Nicotinic acid mononucleotide

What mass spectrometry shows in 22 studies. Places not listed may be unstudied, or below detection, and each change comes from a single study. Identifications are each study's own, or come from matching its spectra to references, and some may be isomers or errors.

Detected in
infected red blood cells (Plasmodium falciparum with Homo sapiens): 5 studies
platelets (Homo sapiens): 2 studies
cecal contents (Mus musculus): 2 studies
liver (Mus musculus): 2 studies
heart (Mus musculus): 2 studies
merozoites (Babesia divergens): 1 study
blood (Homo sapiens): 1 study
red blood cells (Homo sapiens with Babesia divergens): 1 study
feces (Mus musculus): 1 study
skeletal muscle (upper arm) (Mus musculus): 1 study
cecum (Mus musculus): 1 study
blood CD8+ T cells (Mus musculus): 1 study
kidney (Mus musculus): 1 study
lung (Mus musculus): 1 study
spleen (Mus musculus): 1 study
thymus (Mus musculus): 1 study
stomach contents (Mus musculus): 1 study
bone marrow-derived macrophages (Mus musculus): 1 study
bone marrow-derived macrophages (Mus musculus with Escherichia coli): 1 study
red blood cells (Plasmodium falciparum with Homo sapiens): 1 study
infected red blood cells (Plasmodium falciparum): 1 study

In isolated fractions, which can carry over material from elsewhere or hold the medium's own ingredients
erythrocyte culture medium, culture medium (Homo sapiens with Babesia divergens): 1 study

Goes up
magnetically purified Plasmodium falciparum 3D7 trophozoite-infected human red blood cells vs uninfected human red blood cells; P. falciparum-infected vs uninfected red blood cells, both untreated: 46-fold (n=3, technical repeats)
human A+ erythrocyte cultures (pellets); Babesia divergens infection vs uninfected: 27-fold (n=3)

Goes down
liver of male obese-prone CD Sprague Dawley rats fed a high-fat/high-sucrose diet; GalNAc-siChREBP vs GalNAc-siCtrl: 4-fold (n=4)